# Elongation factor G-1, chloroplastic (fusA1) in Glycine max

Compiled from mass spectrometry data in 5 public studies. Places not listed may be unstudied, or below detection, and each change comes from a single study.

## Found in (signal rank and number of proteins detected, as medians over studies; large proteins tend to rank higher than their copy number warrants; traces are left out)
- leaf; rank 270 of 1800 (4 studies, 120 to 1000)
- leaf (Glycine max with Tetranychus urticae); rank 350 of 840 (1 study)
- alternative protein food; rank 2300 of 4300 (1 study)